# Glycine max LOC100810611 Large ribosomal subunit protein uL6 alpha-beta domain-containing protein

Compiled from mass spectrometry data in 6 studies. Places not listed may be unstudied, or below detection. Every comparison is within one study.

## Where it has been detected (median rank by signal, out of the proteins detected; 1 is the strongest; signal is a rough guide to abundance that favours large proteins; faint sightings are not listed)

- radicle [rank 83 of 3100 (1 study)]
- root [rank 350 of 5500 (1 study)]
- alternative protein food [rank 530 of 4300 (1 study)]
- leaf [rank 600 of 1900 (3 studies, 420 to 820)]